Title: Mytilus galloprovincialis MGAL_10B014739 Small ribosomal subunit protein uS2

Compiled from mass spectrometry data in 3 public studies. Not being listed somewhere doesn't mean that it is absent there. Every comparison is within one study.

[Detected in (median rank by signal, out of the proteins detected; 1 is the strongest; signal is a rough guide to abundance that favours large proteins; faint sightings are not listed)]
oocytes	rank 190 of 2700 (1 study)
gill	rank 350 of 3600 (1 study)
hemocytes	rank 250 of 1100 (1 study)